# Sus scrofa phosphopyruvate hydratase (ENO2)

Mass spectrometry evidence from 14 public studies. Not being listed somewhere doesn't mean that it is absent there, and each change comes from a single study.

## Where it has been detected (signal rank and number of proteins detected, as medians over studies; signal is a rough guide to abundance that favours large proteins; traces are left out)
• cerebral cortex: no. 26 of 4600 (1 study)
• caudate nucleus: no. 51 of 5100 (1 study)
• pituitary gland: no. 64 of 6400 (1 study)
• fermented sausage (Sus scrofa with Lactococcus lactis): no. 100 of 1900 (1 study)
• distal colon: no. 540 of 3200 (1 study)
• right ventricle: no. 740 of 5000 (1 study)
• longissimus dorsi muscle: no. 770 of 5100 (1 study)
• heart left ventricle: no. 720 of 3500 (1 study)
• jejunum: no. 830 of 3500 (1 study)
• cerebrospinal fluid: no. 450 of 740 (1 study)
• stomach fundus: no. 860 of 2400 (1 study)
• stomach pylorus: no. 1100 of 3000 (1 study)
• duodenum: no. 1200 of 3500 (1 study)
• pancreas: no. 1700 of 6500 (2 studies, 1300 to 2000)
• left ventricle: no. 1500 of 5000 (1 study)
• left atrium: no. 1700 of 5200 (1 study)
• ileum: no. 1400 of 3300 (1 study)
• pancreatic ductal organoids: no. 2300 of 8300 (1 study)
• anterior pituitary cells: no. 2200 of 6400 (1 study)
• endometrium: no. 2400 of 5100 (1 study)
• cecum: no. 2400 of 3500 (1 study)
• lung: no. 4200 of 6100 (1 study)

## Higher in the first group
• longissimus dorsi muscle of large-body Lijiang pigs | 6 months vs 0 months old, large-body Lijiang pigs | 17x (n=3)
• longissimus dorsi muscle of small-body Lijiang pigs | 6 months vs 0 months old, small-body Lijiang pigs | 14x (n=3)

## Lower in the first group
• skeletal muscle (tibialis cranialis) of 3.5-month-old pigs | Duchenne muscular dystrophy model (DMD exon 52 deletion) vs wild type | 2.2x (n=3)